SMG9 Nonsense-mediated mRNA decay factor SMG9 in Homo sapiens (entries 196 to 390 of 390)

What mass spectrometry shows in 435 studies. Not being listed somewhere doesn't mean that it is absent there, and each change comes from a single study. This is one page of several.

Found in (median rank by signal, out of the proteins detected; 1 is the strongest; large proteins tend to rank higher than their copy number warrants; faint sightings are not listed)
QBI-293 cells; no. 4100 of 7000 (1 study)
induced pluripotent stem cells; no. 4300 of 7800 (10 studies, middle half 3900 to 5000)
A549-hACE2 cells (Homo sapiens with Severe acute respiratory syndrome coronavirus 2); no. 4000 of 6700 (1 study)
NCI-H292 cells; no. 3800 of 6000 (1 study)
MEL202 R625G-DEG cells; no. 4400 of 7900 (1 study)
A549-hACE2 cells; no. 4000 of 6700 (1 study)
Huh7 cells (Homo sapiens with Severe acute respiratory syndrome coronavirus 2); no. 4300 of 7600 (1 study)
A673 cells; no. 3900 of 6300 (1 study)
iPSC-derived macrophages; no. 4700 of 9100 (1 study)
22Rv1 cells; no. 4200 of 7000 (2 studies, 4000 to 4400)
HepG2 cells; no. 4500 of 8200 (9 studies, middle half 3900 to 4900)
renal proximal tubular epithelial cells (Homo sapiens with BK polyomavirus); no. 4000 of 6400 (1 study)
THP-1 macrophages; no. 4000 of 6300 (2 studies, 3100 to 4800)
Mono-Mac-6 cells; no. 3900 of 6000 (1 study)
neural progenitor cells; no. 4100 of 6700 (2 studies, 3300 to 4900)
brain microvascular endothelial cells; no. 3700 of 5300 (3 studies, 2800 to 5100)
SW1990 cells; no. 4200 of 7000 (1 study)
LNCaP cells; no. 4400 of 7700 (2 studies, 4400 to 4500)
HaCaT cells (Homo sapiens with Human alphaherpesvirus 1); no. 3800 of 5800 (1 study)
HCT-15 cells; no. 3700 of 5400 (1 study)
hESC-derived organoids; no. 4300 of 7200 (1 study)
HAP1 cells; no. 4400 of 7600 (5 studies, 3800 to 5500)
HT-29 cells; no. 4900 of 9100 (3 studies, 3500 to 5200)
MDA-MB-231-LM2 cells; no. 3800 of 5600 (1 study)
293T cells; no. 4400 of 7600 (1 study)
brain; no. 4100 of 6300 (1 study)
293T cells (Homo sapiens with Severe acute respiratory syndrome coronavirus 2); no. 4500 of 7600 (1 study)
SK-BR-3 cells; no. 3800 of 5600 (1 study)
PL-21 cells; no. 3900 of 5700 (1 study)
skin organoid epidermis; no. 4300 of 7100 (1 study)
NCI-H1568 cells; no. 4400 of 7200 (1 study)
HFFF2 cells; no. 4200 of 6700 (1 study)
iPSC-derived myoblasts; no. 3900 of 5700 (1 study)
UT-7 cells; no. 4000 of 5900 (1 study)
cultured cancer cells; no. 4700 of 8300 (1 study)
luminal progenitor cells; no. 4000 of 5800 (1 study)
DKFZ-BT66 cells; no. 3900 of 5700 (1 study)
tumor pericytes; no. 3900 of 5600 (1 study)
white matter; no. 4300 of 6900 (1 study)
Huh7 cells (Homo sapiens with SARS coronavirus); no. 4200 of 6500 (1 study)
NCI-H2030 cells; no. 4200 of 6500 (2 studies, 3500 to 5000)
MFM223 and MDA-MB-231 cells; no. 4400 of 6900 (1 study)
trophectoderm-like cells; no. 4900 of 8600 (1 study)
OPM-2 cells; no. 4700 of 8100 (1 study)
soleus muscle; no. 4000 of 5800 (1 study)
Merkel cell carcinoma xenograft tumor (Homo sapiens with Mus musculus); no. 5500 of 11000 (1 study)
ML-2 cells; no. 4000 of 5800 (1 study)
OECM-1 cells; no. 4300 of 6700 (1 study)
RS4;11 cells; no. 4100 of 5800 (1 study)
SH-SY5Y cells; no. 4800 of 8000 (8 studies, middle half 3600 to 5200)
fibroblasts (Homo sapiens with Human betaherpesvirus 5); no. 4400 of 6900 (1 study)
iPSC-derived retinal pigment epithelium; no. 4600 of 7600 (1 study)
MM6 cells; no. 4100 of 5900 (1 study)
cervical squamous cell carcinoma cells; no. 4300 of 6300 (1 study)
EBC-1 cells; no. 4500 of 7100 (1 study)
NALM-6 cells; no. 4900 of 8100 (1 study)
PLB-985 cells; no. 4100 of 5900 (1 study)
GP2d cells; no. 4300 of 6200 (1 study)
TT cells; no. 4900 of 8100 (1 study)
kidney tubular epithelial cells; no. 5200 of 9200 (1 study)
HPAC cells; no. 4300 of 6100 (1 study)
BJ-5ta cells; no. 4400 of 6400 (1 study)
retinal pigment epithelium; no. 4600 of 7100 (1 study)
SNU-423 cells; no. 4500 of 6600 (1 study)
prefrontal cortex; no. 5100 of 8500 (1 study)
HaCaT cells; no. 5100 of 8400 (3 studies, 4000 to 6100)
colorectal tumor; no. 5500 of 10000 (1 study)
fibroblasts; no. 4700 of 7200 (2 studies, 4400 to 4900)
MCF10A cells; no. 5100 of 8400 (2 studies, 4300 to 5800)
LP-1 cells; no. 5000 of 8100 (1 study)
MAST109 cells; no. 5200 of 8700 (1 study)
Hep3B2.1-7 cells; no. 4500 of 6600 (1 study)
BE(2)-C cells; no. 4800 of 7400 (1 study)
cultured breast cell line; no. 4700 of 6900 (1 study)
breast tumor; no. 4600 of 6700 (1 study)
iPSC-derived neuronal cells; no. 5000 of 7600 (1 study)
SEM cells; no. 5100 of 8100 (1 study)
Caco-2 cells (Homo sapiens with Severe acute respiratory syndrome coronavirus 2); no. 4900 of 7400 (1 study)
KYSE-270 cells; no. 5200 of 8300 (1 study)
ovarian tumor; no. 5100 of 8100 (2 studies, 4100 to 6200)
1BR3-hTERT cells; no. 4900 of 7400 (1 study)
SK-MEL-147 cells; no. 5200 of 8000 (1 study)
iPSC-derived dopaminergic neurons; no. 5400 of 8800 (1 study)
embryonic stem cells; no. 5700 of 9300 (2 studies, 5300 to 6000)
SU.86.86 cells; no. 5300 of 7900 (1 study)
gastric cancer cell lines; no. 5100 of 7500 (1 study)
cholangiocytes; no. 5200 of 7500 (1 study)
RC-K8 cells; no. 5300 of 7800 (1 study)
KCNR cells; no. 5700 of 8700 (1 study)
NCI-H929 cells; no. 5600 of 8500 (1 study)
Mast97 cells; no. 5800 of 8700 (1 study)
mobilized peripheral blood CD34+ cells; no. 5700 of 8300 (1 study)
JJN-3 cells; no. 5800 of 8400 (1 study)

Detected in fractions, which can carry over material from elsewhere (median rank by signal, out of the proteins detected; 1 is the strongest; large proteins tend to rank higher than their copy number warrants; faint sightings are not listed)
H1299 cells, nuclear inclusions; no. 870 of 3300 (1 study)
SW480 cells, culture medium; no. 1300 of 5100 (1 study)

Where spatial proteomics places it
nucleus; U2OS cells, CFBE41o- cells
cytosol; SGBS preadipocytes
ribosome and other large protein complexes; A549 cells
ribosome and protein complexes; A549 cells

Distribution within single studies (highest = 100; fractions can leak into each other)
SK-MEL-1 cells 100, A375 cells 67, SK-MEL-3 cells 47, SH-4 cells 43, down to G-361 cells 35
COR-L24 cells 100, TT cells 62, KYSE-270 cells 47, SU.86.86 cells 40
U2OS cells 100, RPE1 cells 81, HCT116 cells 67, HEK293T cells 50
HLE cells 100, HLF cells 91, PH5CH hepatocytes 55, SNU-387 cells 48, down to HepG2 cells 30
LPS141 cells 100, MCF7 cells 72, A431 cells 71, BLM cells 69, down to NCI-H1975 cells 26
PANC-1 cells 100, Panc 10.05 cells 80, MIA PaCa-2 cells 70, AsPC-1 cells 51, down to HPAC cells 38
HLE cells 100, HLF cells 90, PH5CH cells 54, PH5CH-LTm cells 51, down to HepG2 cells 30
fractions of neural stem cells: cytosol 100, whole 80, nucleus 38

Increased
human A1847 ovarian cancer cells; dBET6-resistant vs parental: 1.6× (n=4)
human A549 cells; NS1 G184R vs NS1 G184 virus (F103/M106 background): 1.7× (n=6)
human A549-ACE2 cells; tubercidin vs DMSO, SARS-CoV-2 infected: 1.5× (n=4)
human Calu-3 cells; SARS-CoV-2 infection (24 h) vs mock: 1.5× (n=3)
human HCT116 cells with auxin-inducible degron-tagged UPF1; auxin-induced UPF1 depletion (12 h) vs DMSO: 2.2× (n=3)
human HCT116 cells with auxin-inducible degron-tagged UPF1; auxin-induced UPF1 depletion (15 h) vs DMSO: 2.6× (n=5)
human HCT116 cells with auxin-inducible degron-tagged UPF1; auxin-induced UPF1 depletion (18 h) vs DMSO: 2.6× (n=5)
human HCT116 cells with auxin-inducible degron-tagged UPF1; auxin-induced UPF1 depletion (24 h) vs DMSO: 3.3× (n=4)
crude chromatin fraction of human HEK293 cells; heat shock vs control: 4.1× (n=3)
crude chromatin fraction of human HEK293 cells; heat shock followed by recovery vs control: 4.2× (n=3)
human K029A melanoma cells; chronic BRAF-inhibitor resistant vs parental, both DMSO-treated: 1.4× (n=3)
human MCF-7 breast cancer cells; FGF2 (24 h) vs control: 1.6× (n=3)
human MCF-7 breast cancer cells; FGF4 (24 h) vs control: 1.6× (n=3)
human MCF7 breast cancer cells; long-term estrogen-deprived (LTED) vs parental, both serum-starved and unstimulated: 1.6× (n=3)
human MCF7 breast cancer cells; long-term estrogen-deprived (LTED) cells in their own estrogen-free medium vs parental cells in normal medium: 1.5× (n=3)
human MCF7 breast cancer cells; long-term estrogen deprivation vs parental regular medium: 1.7× (n=3)
human MDA-MB-231 triple-negative breast cancer cells; TR-57 (150 nM, 48 h) vs DMSO vehicle: 1.5× (n=11)
human MDA-MB-231 breast cancer cells vs human MCF-10A breast epithelial cells; MDA-MB-231 triple-negative breast cancer cells vs non-tumorigenic MCF-10A cells: 1.5× (n=9)
human MDA-MB-435 cells; CPYPP (10 µM, 24 h) vs untreated: 3.9× (n=2)
human PC3 prostate cancer cells vs human RWPE-1 benign prostate epithelial cells; PC3 prostate cancer cells vs benign RWPE-1 cells, both in MEM: 1.6× (n=3)
human SKOV3-IP1 ovarian cancer cells; 500 nM decitabine vs untreated: 1.7× (n=3)
tissue-engineered human veins; reconditioning with whole blood vs decellularized: 1.6× (n=15)

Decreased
human 1BR3-hTERT immortalized fibroblasts; 6 Gy irradiation (48 h) vs untreated, in PBRM1 knockout cells: 1.4× (n=2)
human BT-549 breast cancer cells vs human MCF-10A breast epithelial cells; BT-549 triple-negative breast cancer cells vs non-tumorigenic MCF-10A cells: 2× (n=9)
human cultured cell line; 17-AAG vs DMSO, in CHIP knockout cells: 3.3× (n=3)
adipocytes differentiated in culture from stromal vascular fraction cells of human subcutaneous adipose tissue; rosiglitazone vs solvent control: 1.6× (n=7)
human gingival fibroblasts cultured in vitro; HSV-1 infection 48 h vs 0 h: 1.6× (n=3)
patient-derived GNS166 glioma stem cells cultured as adherent neural stem cell cultures; 5 µM FRB44 vs untreated: 1.8× (n=4)
patient-derived GNS166 glioma stem cells cultured as adherent neural stem cell cultures; 5 µM FRB56 vs untreated: 2× (n=4)
human HMC3 microglial cells; narciclasine (24 h) vs DMSO: 1.8× (n=3)
proliferative early-passage human IMR90 lung fibroblasts; DMAG-17 (3 days) vs untreated: 1.9× (n=3)
human iPSC-derived cardiomyocytes; day 60 vs day 5 of maturation, cTnC D65A mutant: quantified only in D65A day 5 (n=3)
human Ff-I01 iPSCs differentiated into hepatocyte-like cells in 2D culture; day 11 of differentiation vs day 0 iPSCs: 2× (n=3)
human Ff-I01 iPSCs differentiated into hepatocyte-like cells in 2D culture; day 13 of differentiation vs day 0 iPSCs: 2× (n=3)
human Ff-I01 iPSCs differentiated into hepatocyte-like cells in 2D culture; day 17 of differentiation vs day 0 iPSCs: 2.9× (n=2)
human Ff-I01 iPSCs differentiated into hepatocyte-like cells in 2D culture; day 21 of differentiation vs day 0 iPSCs: 1.7× (n=3)
immortalized human KM155C25 skeletal muscle satellite cells; differentiation day 1 (24 h) vs proliferating myoblasts (day -1): 1.3× (n=3)
immortalized human KM155C25 skeletal muscle satellite cells; differentiation day 2 (48 h) vs proliferating myoblasts (day -1): 1.4× (n=3)
immortalized human KM155C25 skeletal muscle satellite cells; differentiation day 3 (72 h) vs proliferating myoblasts (day -1): 1.4× (n=3)
human MDA-MB-231 breast cancer cells; palbociclib (7 days) vs DMSO, in serum-containing medium: 1.4× (n=2)
human MDA-MB-231 breast cancer cells; Melbourne Medium vs conventional DMEM, both in 2D culture: 1.7× (n=4)
primary human myotubes differentiated in culture from skeletal muscle myoblasts in serum-free medium; day 10 vs day 1 of differentiation, without IGF1: 1.7× (n=4)
primary human myotubes differentiated in culture from skeletal muscle myoblasts in serum-free medium; day 10 vs day 1 of differentiation, with IGF1: 1.6× (n=4)
human PaTu-8902 pancreatic cancer cells; 5 uM brequinar (24 h) vs DMSO: 1.5× (n=3)
human PaTu-8902 pancreatic cancer cells; 500 nM brequinar (7 days) vs DMSO: 2.2× (n=3)
human PaTu-8902 pancreatic cancer cells; 5 uM brequinar (7 days) vs DMSO: 2× (n=3)
human PaTu-8988T pancreatic cancer cells; 5 uM brequinar (24 h) vs DMSO: 1.6× (n=3)
in vitro differentiated human SGBS adipocytes; 10 µM TBBPA vs DMSO (4 days): 1.5× (n=4)
in vitro differentiated human SGBS adipocytes; 10 µM TBBPA vs DMSO (8 days): 1.6× (n=4)
human SW1222 colorectal cancer cells; hypoxia vs normoxia, both at pH 6.4: 1.9× (n=3)
human SW620 colorectal adenocarcinoma cells vs human SW480 colorectal adenocarcinoma cells; SW620 vs SW480 cells: 1.5× (n=3)
human THP-1 cells; Semliki Forest virus infection vs mock: 2.6× (n=4)
human U937 promonocytic cells; DON vs untreated: 1.3× (n=3)

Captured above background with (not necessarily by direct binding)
streptavidin pull-downs of biotinylated proteins from human Flp-In T-REx 293 cells expressing FLAG-TurboID constructs; FLAG-TurboID-UPF1 vs FLAG-TurboID alone, in wild-type cells: quantified only in UPF1 WT (n=3)
streptavidin pull-downs of biotinylated proteins from human Flp-In T-REx 293 cells expressing FLAG-TurboID constructs; FLAG-TurboID-UPF1 vs FLAG-TurboID alone, in SMG7 knockout cells: 12× (n=3)
streptavidin pull-downs of biotinylated proteins from human Flp-In T-REx 293 cells expressing FLAG-TurboID constructs; FLAG-TurboID-UPF1 vs FLAG-TurboID alone, in SMG7 knockout cells with SMG5 knockdown: 7.7× (n=3)
proximity-labelled proteins in human Flp-In T-REx 293 UPF3B knockout cells; TurboID-UPF3B wild type vs TurboID control: quantified only in UPF3B wild type (n=3)
streptavidin pull-downs of biotinylated proteins from human HEK293 DPP9 knockout Flp-In T-REx cells; HA-miniTurboID-DPP9 pull-down vs DPP9 knockout cells without bait: quantified only in mTB-DPP9 bait (n=3)
streptavidin pull-downs of biotinylated proteins from human HEK293 DPP9 knockout Flp-In T-REx cells; HA-miniTurboID-DPP9 S730A pull-down vs cells without bait, both with thapsigargin: 14× (n=2)
streptavidin pull-downs of biotinylated proteins from SGTA-knockout human HepG2 cells expressing BioID2 fusions; wild-type SGTA-BioID2 vs Myc-BioID2: 2.8× (n=3)
streptavidin pull-downs of biotinylated proteins from human MRC-5/hTERT lung fibroblasts expressing TurboID fusions; IFNAR2-TurboID vs Lyn11-GFP-TurboID, both with IFN-α2 for 20 min: 4.5× (n=3)

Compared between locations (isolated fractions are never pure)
Homo sapiens CD4+ T cells; nucleus vs cytosol, resting cells: 2.6× lower (n=3)
Homo sapiens CD4+ T cells; membrane/organelle fraction vs cytosol, resting cells: 1.8× lower (n=3)
Homo sapiens; HepG2 cells vs PH5CH hepatocytes: 1.9× lower (n=3)
Homo sapiens; HLE cells vs PH5CH hepatocytes: 1.8× higher (n=3)
human neural stem cells; nucleus vs whole cell input: 2× lower (n=4)
human neural stem cells; nucleus vs cytosol: 2.6× lower (n=4)

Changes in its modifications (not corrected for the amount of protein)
S25 phosphorylation (Q9H0W8): human retinal pigment epithelial cells; okadaic acid vs untreated: 1.6× higher (n=3)
S32 phosphorylation (Q9H0W8): human HMEC-1 microvascular endothelial cells; cardiac progenitor cell EVs (30 min) vs PBS: 1.7× lower (n=3)
S32 phosphorylation (Q9H0W8): human OVCAR5 ovarian cancer cells; cisplatin for 24 h vs untreated, V5-CT45 cells: 1.8× higher (n=4)
S32 phosphorylation (Q9H0W8): human retinal pigment epithelial cells; okadaic acid vs untreated: 1.5× higher (n=3)
S32 phosphorylation (Q9H0W8): human RPE-1 retinal pigment epithelial cells; DYRK1A(WT)-SFB overexpression vs parental: 1.4× lower (n=4)
S32 phosphorylation (Q9H0W8): differentiated human SGBS adipocytes at day 12 vs human SGBS preadipocytes; differentiated adipocytes (solvent) vs preadipocytes: quantified only in preadipocytes (n=4)
S4 phosphorylation (Q9H0W8): human DLD-1 cells; 10% serum (10 min) vs untreated: 2.4× lower (n=4)
S4 phosphorylation (Q9H0W8): human HaCaT cells; 10% serum (10 min) vs untreated: 4× lower (n=4)
S451 phosphorylation (Q9H0W8): human retinal pigment epithelial cells; USP7 inhibitor (2 h) vs untreated: 1.4× higher (n=3)
S451 phosphorylation (Q9H0W8): human retinal pigment epithelial cells; okadaic acid vs untreated: 1.6× higher (n=3)
S53 phosphorylation (Q9H0W8): human retinal pigment epithelial cells; okadaic acid vs untreated: 1.8× higher (n=3)
S53 phosphorylation (Q9H0W8): differentiated human SGBS adipocytes at day 12; 2 µM rosiglitazone vs solvent control: 2× higher (n=4)
S53 phosphorylation (Q9H0W8): human skin-derived mast cells cultured from skin; SCF (8 min) vs untreated: 1.8× lower (n=3)
S53 phosphorylation (Q9H0W8): human skin-derived mast cells cultured from foreskin tissue; SCF (8 min) vs untreated: 1.8× lower (n=3)
S53 phosphorylation (Q9H0W8): human pluripotent stem cells differentiating into cerebral organoids; 8 days vs 0 min of differentiation: 1.3× higher (n=4)
T118 phosphorylation (Q9H0W8): human cardiac myocytes (HCM) in culture; 10% serum (10 min) vs untreated: 1.5× higher (n=4)
T118 phosphorylation (Q9H0W8): human SW-480 colorectal adenocarcinoma cells; LB-100 (4 µM, 12 h) vs untreated: 2.5× higher (n=4)
T491 phosphorylation (Q9H0W8): human ML-1 cells; 10% serum (10 min) vs untreated: 1.9× higher (n=4)
T56 phosphorylation (Q9H0W8): human pluripotent stem cells differentiating into cerebral organoids; 4 days vs 0 min of differentiation: 1.4× higher (n=4)
T56 phosphorylation (Q9H0W8): human pluripotent stem cells differentiating into cerebral organoids; 8 days vs 0 min of differentiation: 1.4× higher (n=4)
Y147 tyrosine phosphorylation (Q9H0W8): human TMD8 B-cell lymphoma cells expressing analog-sensitive CSK-T266G; 3-IB-PP1 (120 min) vs DMSO: 1.5× lower (n=2)